26S proteasome non-ATPase regulatory subunit 14 (PSMD14), Homo sapiens (entries 1 to 247 of 991)

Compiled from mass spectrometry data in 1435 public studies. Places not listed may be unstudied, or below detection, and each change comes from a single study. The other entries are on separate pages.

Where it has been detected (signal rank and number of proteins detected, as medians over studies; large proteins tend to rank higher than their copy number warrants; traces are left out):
• cardiac microtissue [rank 96 of 3300 (1 study)]
• articular chondrocytes [rank 150 of 7200 (1 study)]
• stem cell-derived islets [rank 120 of 4700 (1 study)]
• urothelial cells (Homo sapiens with BK polyomavirus) [rank 180 of 7500 (1 study)]
• urothelial cells [rank 190 of 7500 (1 study)]
• renal proximal tubular epithelial cells [rank 210 of 7500 (1 study)]
• renal proximal tubular epithelial cells (Homo sapiens with BK polyomavirus) [rank 210 of 7500 (1 study)]
• SNU-423 cells [rank 260 of 6600 (1 study)]
• MFM223 and MDA-MB-231 cells [rank 320 of 6900 (1 study)]
• lymphoma cell lines [rank 520 of 9100 (1 study)]
• LP-1 cells [rank 510 of 8100 (1 study)]
• OPM-2 cells [rank 530 of 8100 (1 study)]
• DAOY cells [rank 470 of 5900 (2 studies, 240 to 710)]
• JHOC-5 cells [rank 520 of 6900 (2 studies, 480 to 550)]
• SK-MEL-147 cells [rank 570 of 8000 (1 study)]
• IMR-90 cells [rank 580 of 7500 (1 study)]
• LPS141 cells [rank 560 of 6600 (1 study)]
• SW1463 cells [rank 640 of 8600 (1 study)]
• MO3.13 cells [rank 310 of 2000 (3 studies, 240 to 620)]
• MAST109 cells [rank 650 of 8700 (1 study)]
• organotypic epidermis [rank 570 of 6700 (1 study)]
• HaCaT cells (Homo sapiens with Human alphaherpesvirus 1) [rank 550 of 5800 (1 study)]
• lung adenocarcinoma cells [rank 610 of 7100 (2 studies, 370 to 860)]
• Hep3B2.1-7 cells [rank 590 of 6600 (1 study)]
• HEK293T cells (Homo sapiens with Severe acute respiratory syndrome coronavirus 2) [rank 530 of 5200 (1 study)]
• lentoid bodies [rank 690 of 8700 (1 study)]
• ES-2 cells [rank 510 of 4800 (1 study)]
• vertebra [rank 560 of 5700 (1 study)]
• LS180 cells [rank 770 of 11000 (1 study)]
• Mast97 cells [rank 700 of 8700 (1 study)]
• ChiPS4 cells [rank 470 of 3900 (1 study)]
• DU145 cells [rank 600 of 6200 (2 studies, 550 to 650)]
• BLM cells [rank 680 of 7700 (1 study)]
• Huh-7 Lunet cells [rank 400 of 2700 (1 study)]
• HAP1 cells [rank 650 of 7000 (12 studies, middle half 590 to 920)]
• SaOS-2 cells [rank 570 of 5400 (2 studies, 140 to 1000)]
• A2780 cells [rank 610 of 6100 (4 studies, 500 to 920)]
• NT2 cells [rank 610 of 6100 (2 studies, 480 to 740)]
• EGI-1 cells [rank 600 of 5800 (1 study)]
• cardiac organoids [rank 580 of 5200 (2 studies, 59 to 1100)]
• SKOV3-IP1 cells [rank 630 of 6300 (1 study)]
• trophectoderm stem cells [rank 440 of 3000 (1 study)]
• NLF cells [rank 480 of 3600 (1 study)]
• EA.hy926 cells [rank 710 of 7900 (2 studies, 380 to 1000)]
• K562 cells [rank 620 of 5900 (23 studies, middle half 510 to 1000)]
• NBL-S cells [rank 500 of 3900 (1 study)]
• IGROV1 cells [rank 580 of 5200 (1 study)]
• KCNR cells [rank 760 of 8700 (1 study)]
• Merkel cell carcinoma xenograft tumor (Homo sapiens with Mus musculus) [rank 840 of 11000 (1 study)]
• HT-1080 cells [rank 580 of 5000 (5 studies, 470 to 780)]
• A375R cells [rank 620 of 5600 (1 study)]
• Flp-In 293 cells [rank 720 of 7700 (1 study)]
• neuroepithelial stem cells [rank 470 of 3200 (1 study)]
• differentiated neurons [rank 470 of 3200 (1 study)]
• internal thoracic artery endothelial cells [rank 460 of 3000 (1 study)]
• skull [rank 540 of 4200 (2 studies, 440 to 640)]
• SH-SY5Y cells [rank 730 of 7300 (14 studies, middle half 620 to 850)]
• trophectoderm-like cells [rank 800 of 8600 (1 study)]
• cancer cell lines [rank 720 of 6900 (2 studies, 500 to 940)]
• olfactory neuroepithelial cells [rank 470 of 2900 (1 study)]
• epidermis of skin equivalent [rank 520 of 3700 (1 study)]
• HFFF2 cells (Homo sapiens with Human betaherpesvirus 5) [rank 720 of 6800 (1 study)]
• pericytes [rank 700 of 6500 (1 study)]
• iPSC-derived dopaminergic neurons [rank 820 of 8800 (1 study)]
• T-ALL cells [rank 760 of 7500 (1 study)]
• differentiated neural progenitor cells [rank 680 of 5900 (1 study)]
• imBMEP-A cells [rank 530 of 3500 (1 study)]
• neural stem cells [rank 820 of 8400 (2 studies, 700 to 930)]
• A549 cells (Homo sapiens with Influenza A virus) [rank 750 of 7100 (4 studies, 420 to 1400)]
• coronary artery endothelial cells [rank 560 of 3900 (4 studies, 320 to 640)]
• placenta barrier model [rank 750 of 7000 (1 study)]
• HFF-1 cells (Homo sapiens with Human betaherpesvirus 5) [rank 640 of 5100 (1 study)]
• epidermal keratinocytes [rank 490 of 2900 (3 studies, 450 to 1200)]
• A431 cells [rank 700 of 6200 (4 studies, 510 to 1100)]
• WM239A cells [rank 760 of 7200 (1 study)]
• LUHMES cells [rank 620 of 4700 (2 studies, 530 to 710)]
• SK-MEL-2 cells [rank 730 of 6600 (1 study)]
• iPSC-derived cardiomyocyte differentiation culture [rank 600 of 4400 (1 study)]
• embryonic stem cells [rank 760 of 7100 (6 studies, 340 to 1400)]
• SeAx cells [rank 530 of 3500 (1 study)]
• hepatic progenitor cells [rank 530 of 3400 (1 study)]
• jejunal enteroids [rank 740 of 6700 (1 study)]
• cortical plate [rank 460 of 2600 (1 study)]
• LN-229 cells [rank 490 of 2900 (1 study)]
• liver spheroids [rank 710 of 5900 (1 study)]
• blood [rank 430 of 2200 (2 studies, 240 to 620)]
• iPSC-derived astrocytes (Homo sapiens with JC polyomavirus) [rank 810 of 7600 (1 study)]
• NIH:OVCAR-3 cells [rank 650 of 4900 (1 study)]
• CD4+CCR6+ T cells [rank 660 of 5000 (1 study)]
• AC16 cells [rank 750 of 6500 (2 studies, 610 to 900)]
• NCI-H1975 cells [rank 690 of 5500 (2 studies, 670 to 720)]
• HT-29 cells [rank 790 of 7100 (6 studies, 620 to 1600)]
• KM12 cells [rank 700 of 5500 (2 studies, 410 to 980)]
• MCF7 and T47D cells [rank 810 of 7400 (1 study)]
• OECM-1 cells [rank 780 of 6700 (1 study)]
• Calu-3 cells (Homo sapiens with Severe acute respiratory syndrome coronavirus 2) [rank 820 of 7400 (4 studies, 610 to 1100)]
• KM12SM cells [rank 780 of 6700 (1 study)]
• AGS cells [rank 700 of 5300 (3 studies, 600 to 750)]
• OKF6/TERT1 cells [rank 620 of 4100 (1 study)]
• Ramos cells [rank 650 of 4500 (5 studies, 550 to 890)]
• SW620 cells [rank 690 of 5000 (6 studies, 570 to 930)]
• SK-OV-3 cells [rank 600 of 3900 (5 studies, 460 to 2400)]
• HBEC3-KT cells [rank 660 of 4600 (1 study)]
• dentate gyrus [rank 680 of 4900 (1 study)]
• brainstem organoids [rank 530 of 3000 (1 study)]
• Ewing sarcoma cells [rank 840 of 7300 (1 study)]
• cartilage chondrocytes [rank 540 of 3100 (1 study)]
• Flp-In T-REx 293 cells [rank 900 of 8300 (1 study)]
• SNU-475 cells [rank 320 of 1000 (1 study)]
• MDA-MB-415 cells [rank 630 of 4000 (1 study)]
• MIA PaCa-2 cells [rank 710 of 5100 (13 studies, middle half 630 to 1000)]
• THP-1 cells (Homo sapiens with Semliki Forest virus) [rank 690 of 4900 (1 study)]
• A375 cells [rank 750 of 5800 (15 studies, middle half 590 to 850)]
• RPMI-8226 cells [rank 780 of 6200 (2 studies, 560 to 1000)]
• SW480 cells [rank 800 of 6500 (9 studies, middle half 580 to 970)]
• SU.86.86 cells [rank 880 of 7900 (1 study)]
• low-grade serous ovarian cancer cells [rank 580 of 3400 (1 study)]
• 293T cells (Homo sapiens with Severe acute respiratory syndrome coronavirus 2) [rank 870 of 7600 (1 study)]
• pluripotent stem cells [rank 750 of 5600 (1 study)]
• Huh7 cells [rank 840 of 7000 (12 studies, middle half 700 to 1100)]
• iPSC-derived midbrain progenitor cells [rank 820 of 6700 (1 study)]
• cancer-associated fibroblasts [rank 820 of 6700 (2 studies, 520 to 1100)]
• 1321N1 cells [rank 1000 of 11000 (1 study)]
• pancreatic duct-like organoids [rank 730 of 5200 (2 studies, 540 to 910)]
• Huh7 cells (Homo sapiens with SARS coronavirus) [rank 810 of 6500 (1 study)]
• skin organoid epidermis [rank 850 of 7100 (1 study)]
• Huh7 cells (Homo sapiens with MERS coronavirus) [rank 840 of 6900 (1 study)]
• 2102Ep cells [rank 580 of 3200 (1 study)]
• iPSC-derived cardiac cells [rank 840 of 6800 (1 study)]
• NCI-H1650 cells [rank 590 of 3300 (1 study)]
• induced neurons [rank 780 of 5900 (5 studies, 280 to 1300)]
• KM12C cells [rank 840 of 6800 (1 study)]
• iPSC-derived midbrain dopaminergic neurons [rank 850 of 6800 (2 studies, 600 to 1100)]
• OVCAR-3 cells [rank 880 of 7300 (3 studies, 830 to 2400)]
• liver metastasis [rank 870 of 7000 (1 study)]
• AML blasts [rank 790 of 5800 (2 studies, 360 to 1200)]
• U1 cells (Homo sapiens with Human immunodeficiency virus 1) [rank 830 of 6400 (1 study)]
• hematopoietic stem cells [rank 610 of 3500 (1 study)]
• BxPC-3 cells [rank 600 of 3300 (3 studies, 600 to 970)]
• iPSC-derived neuronal cells [rank 910 of 7600 (1 study)]
• CaOV3 cells [rank 740 of 5000 (1 study)]
• MelJuSo cells [rank 740 of 5000 (2 studies, 680 to 810)]
• HUVEC [rank 820 of 6000 (7 studies, 650 to 1100)]
• bronchial epithelial cells (Homo sapiens with Severe acute respiratory syndrome-related coronavirus) [rank 780 of 5400 (1 study)]
• umbilical vein endothelial cells [rank 770 of 5400 (5 studies, 720 to 940)]
• Huh1 cells [rank 810 of 5900 (2 studies, 660 to 950)]
• A549 cells (Homo sapiens with Influenza B virus) [rank 780 of 5300 (1 study)]
• HCC1937 cells [rank 680 of 4100 (1 study)]
• mammary epithelial and breast cancer cell lines [rank 700 of 4300 (1 study)]
• intermediate monocytes [rank 690 of 4100 (1 study)]
• KYSE-270 cells [rank 980 of 8300 (1 study)]
• glioblastoma stem cells [rank 630 of 3400 (1 study)]
• HEK293 cells [rank 810 of 5500 (51 studies, middle half 620 to 1200)]
• SUM159PT cells [rank 810 of 5600 (5 studies, 190 to 1200)]
• Jurkat cells [rank 820 of 5600 (19 studies, middle half 600 to 1200)]
• NCI-H2030 cells [rank 820 of 5600 (2 studies, 710 to 920)]
• MOLT-4 cells [rank 820 of 5600 (2 studies, 810 to 840)]
• BT-474 cells [rank 840 of 5800 (4 studies, 700 to 1400)]
• limbal epithelial stem cells [rank 710 of 4100 (1 study)]
• iPSC-derived neurons [rank 910 of 6800 (6 studies, 620 to 2400)]
• ventricular zone [rank 560 of 2600 (1 study)]
• brain endothelial cells [rank 1000 of 8500 (1 study)]
• 1BR3-hTERT cells [rank 960 of 7400 (1 study)]
• HFF-1 cells [rank 760 of 4700 (4 studies, 490 to 870)]
• HMy2.C1R cells [rank 980 of 7700 (1 study)]
• OE19 cells [rank 640 of 3200 (1 study)]
• SK-MEL-239 cells [rank 770 of 4700 (1 study)]
• SK-MEL-28 cells [rank 940 of 7000 (2 studies, 840 to 1000)]
• pancreatic cancer cells [rank 890 of 6300 (3 studies, 680 to 1900)]
• fibroblasts (Homo sapiens with human cytomegalovirus) [rank 910 of 6600 (1 study)]
• HEK293 Flp-In cells [rank 1000 of 8400 (1 study)]
• WPMY-1 cells [rank 630 of 3100 (1 study)]
• skin tumor [rank 910 of 6500 (1 study)]
• DKFZ-BT40 cells [rank 850 of 5600 (1 study)]
• BEAS-2B cells [rank 810 of 5100 (2 studies, 760 to 870)]
• LM2 cells [rank 980 of 7400 (1 study)]
• induced pluripotent stem cells [rank 950 of 7000 (20 studies, middle half 780 to 1300)]
• left atrium [rank 830 of 5300 (1 study)]
• ECRF24 cells [rank 660 of 3300 (1 study)]
• HCT116 cells [rank 830 of 5300 (33 studies, middle half 720 to 1100)]
• germinal vesicle oocytes [rank 890 of 6000 (1 study)]
• 293T cells [rank 840 of 5400 (2 studies, 820 to 860)]
• MNT-1 cells [rank 870 of 5800 (2 studies, 600 to 1100)]
• H4 neuroglioma cells [rank 680 of 3500 (1 study)]
• adrenal gland [rank 920 of 6300 (3 studies, 620 to 2300)]
• brainstem [rank 740 of 4000 (1 study)]
• Kasumi-1 cells [rank 780 of 4500 (3 studies, 600 to 1300)]
• embryoid bodies [rank 990 of 7200 (1 study)]
• colon goblet cells [rank 960 of 6800 (1 study)]
• valve interstitial cells [rank 1000 of 7600 (1 study)]
• intestinal organoid monolayers (Homo sapiens with microbial community) [rank 930 of 6300 (1 study)]
• cardiac endothelial cells [rank 1100 of 8400 (1 study)]
• gastric tumor tissue immune cells [rank 480 of 1600 (1 study)]
• cultured cancer cells [rank 1100 of 8300 (1 study)]
• teratoma [rank 690 of 3400 (1 study)]
• bronchial epithelial cells (Homo sapiens with Severe acute respiratory syndrome coronavirus 2) [rank 870 of 5400 (1 study)]
• melanoma [rank 1000 of 7300 (3 studies, 150 to 1800)]
• GAMG cells [rank 990 of 7000 (2 studies, 870 to 1100)]
• kidney endothelial cells [rank 1100 of 8500 (1 study)]
• TIG-3 cells [rank 970 of 6700 (1 study)]
• H4 cells [rank 850 of 5100 (1 study)]
• anterior lens capsule [rank 880 of 5500 (1 study)]
• N/TERT keratinocytes [rank 820 of 4700 (1 study)]
• stratum corneum [rank 710 of 3500 (1 study)]
• H1792 cells [rank 650 of 2900 (1 study)]
• HD-MB03 cells [rank 790 of 4300 (2 studies, 610 to 970)]
• prostate cancer cells [rank 810 of 4500 (4 studies, 410 to 1800)]
• DLD-1 cells [rank 740 of 3800 (9 studies, middle half 660 to 840)]
• blood outgrowth endothelial cells [rank 1100 of 8300 (1 study)]
• transplanted colon organoids [rank 820 of 4700 (1 study)]
• cardiac fibroblasts [rank 680 of 3200 (2 studies, 670 to 690)]
• Caki-1 cells [rank 570 of 2200 (3 studies, 520 to 740)]
• HCT-15 cells [rank 930 of 5900 (2 studies, 700 to 1200)]
• OVSAHO cells [rank 850 of 5000 (1 study)]
• SNU-387 cells [rank 960 of 6300 (2 studies, 780 to 1100)]
• TT cells [rank 1100 of 8100 (1 study)]
• U2OS cells [rank 870 of 5200 (18 studies, middle half 650 to 1100)]
• MCF10A cells [rank 810 of 4500 (10 studies, middle half 680 to 900)]
• NCI-H1568 cells [rank 1000 of 7200 (1 study)]
• QBI-293 cells [rank 1000 of 7000 (1 study)]
• endothelial cells [rank 800 of 4300 (1 study)]
• myoblasts (Homo sapiens with Zika virus) [rank 700 of 3300 (1 study)]
• choroid plexus organoids [rank 960 of 6300 (1 study)]
• bone marrow mesenchymal progenitor cells [rank 710 of 3500 (1 study)]
• A673 cells [rank 940 of 5900 (2 studies, 900 to 970)]
• brain organoids (Homo sapiens with Oropouche virus) [rank 880 of 5200 (1 study)]
• A549 cells [rank 960 of 6200 (31 studies, middle half 730 to 1200)]
• HFFF2 cells [rank 1000 of 6700 (1 study)]
• vertebra bone marrow [rank 900 of 5400 (1 study)]
• KARPAS-45 cells [rank 710 of 3400 (1 study)]
• H226 cells [rank 690 of 3100 (1 study)]
• liver endothelial cells [rank 1100 of 8400 (1 study)]
• ACHN cells [rank 720 of 3400 (1 study)]
• CD8+ CAR-T cells [rank 980 of 6400 (1 study)]
• T24 cells [rank 810 of 4400 (4 studies, 590 to 1500)]
• Huh7 cells (Homo sapiens with Poliovirus) [rank 520 of 1800 (1 study)]
• cortical organoids [rank 860 of 4800 (5 studies, 460 to 1600)]
• head and neck squamous cell carcinoma tumor [rank 1200 of 9200 (1 study)]
• lung endothelial cells [rank 1100 of 8500 (1 study)]
• HEK293T cells [rank 900 of 5200 (47 studies, middle half 640 to 1200)]
• THP-1 cells [rank 860 of 4800 (17 studies, middle half 750 to 1000)]
• 2-cell embryo [rank 970 of 6100 (1 study)]
• LS1034 cells [rank 1100 of 7900 (1 study)]
• cervical squamous cell carcinoma cells [rank 1000 of 6300 (1 study)]
• MV4-11 cells [rank 1000 of 6300 (6 studies, 640 to 2100)]
• BJ-5ta cells [rank 1000 of 6400 (1 study)]
• NCI-H838 cells [rank 700 of 3100 (1 study)]